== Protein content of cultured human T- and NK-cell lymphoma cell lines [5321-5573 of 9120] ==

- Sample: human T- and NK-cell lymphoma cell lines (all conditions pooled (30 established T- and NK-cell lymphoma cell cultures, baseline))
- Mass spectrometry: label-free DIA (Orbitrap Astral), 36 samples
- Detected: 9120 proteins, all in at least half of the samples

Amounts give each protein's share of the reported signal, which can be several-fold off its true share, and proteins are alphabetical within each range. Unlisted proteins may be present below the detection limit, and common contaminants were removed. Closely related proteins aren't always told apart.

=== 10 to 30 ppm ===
- ACOX3
- ADGRE5
- ALKBH2
- AMFR
- ANAPC10
- ANK2
- ANKRD22
- ANXA13
- AP1S3
- APOBEC3F
- ARL14EP
- ATG101
- AXIN2
- B4GALT4
- BARD1
- BASP1
- BCR
- BRD3
- BRF1
- BRMS1L
- C18orf21
- C19orf12
- C2orf69
- CACUL1
- CAMK1D
- CANT1
- CARD8
- CBS
- CCDC59
- CCDC85B
- CCDC88C
- CCND3
- CCNT2
- CCR7
- CCSER1
- CD3G
- CD53
- CD58
- CDK11A
- CDK17
- CDS2
- CENPV
- CEP20
- CEP78
- CGN
- CHAF1A
- CHML
- CLDND1
- CLK4
- CMTM3
- CMTR2
- CNK3/IPCEF1
- COQ6
- COQ7
- COX6C
- CROT
- CRYBG3
- CTBS
- CYBC1
- CYP2J2
- CYTIP
- DDB2
- DENND1A
- DENND1C
- DHODH
- DHTKD1
- DHX32
- DHX40
- DIS3L
- DMAC2
- DNAAF2
- DNAJB14
- DNAJC5
- DNAL1
- DPYSL4
- DYNC2I2
- DYRK1A
- EIF2AK4
- EMC3
- ETFDH
- FAH
- FAM111B
- FAM234B
- FAM98C
- FANCB
- FASTKD3
- FBXO6
- FCF1
- FCHSD2
- FEM1B
- FOXN3
- FOXP4
- FRMD4B
- FSAF1
- GDE1
- GGNBP2
- GLE1
- GNB4
- GOLGA4
- GPSM2
- GPT2
- GRAMD1A
- GRK6
- GRN
- GSTZ1
- GTF2H5
- H1-1
- HABP2
- HELZ2
- HEMK2
- HIP1
- HIP1R
- HLA-E
- HMGN4
- HOPX
- HRAS
- HSD17B11
- HYCC1
- ICOS
- IFIH1
- IFIT1
- IGF1R
- IGSF8
- INPP5K
- IQCB1
- ISG20
- ITM2B
- JAK2
- KANSL3
- KDM5C
- KIF1C
- LIMK1
- LIX1L
- LPCAT3
- LRR1
- MAK16
- MAN1A1
- MAPK10
- MAPK12
- MAPKAP1
- MED13
- METTL15
- METTL17
- METTL9
- MICAL1
- MID1IP1
- MIS18BP1
- MLLT11
- MSRB2
- MTF2
- MTFR2
- MTIF3
- MYO5A
- NABP1
- NAXD
- NEDD4
- NFAT5
- NHSL2
- NNT
- NOCT
- NOL8
- NPC1
- NTHL1
- OASL
- ODR4
- OGG1
- OTUD7B
- PAN2
- PARP2
- PARVG
- PATJ
- PCTP
- PHF19
- PKMYT1
- PLEKHO2
- PNPLA2
- PPCDC
- PPP1R13B
- PPTC7
- PREB
- PRKCB
- PTAR1
- PTDSS1
- PTER
- PYGO2
- RAB5IF
- RAP2C
- RBL1
- RCCD1
- RIC8B
- RP2
- RPL39/RPL39P5
- RPP21
- RPUSD3
- RPUSD4
- RRAGA
- SAMD4B
- SAMSN1
- SCARB2
- SCFD2
- SELENOT
- SGPL1
- SH2D3C
- SHC4
- SIRT3
- SLC28A2
- SLC30A5
- SLC30A6
- SLC35A2
- SLC35E1
- SLC39A7
- SMAD5
- SNX11
- SNX29
- SOX5
- SPAG1
- SPECC1
- SPEN
- STAT4
- STK11IP
- SUPT7L
- SYNE2
- SYNGR3
- TAF5
- TAX1BP3
- TCHP
- TMED1
- TMEM102
- TOMM40
- TOP3B
- TRAPPC14
- TREX1
- TSC1
- TSHZ3
- TUBGCP5
- UBP1
- UGGT2
- USP46
- UVRAG
- VDAC3
- VKORC1
- VMA12
- VPS26C
- VRK2
- WASHC2C
- WDR59
- WDSUB1
- XRCC3
- YES1
- ZBTB11
- ZCCHC7
- ZFAND3
- ZMAT2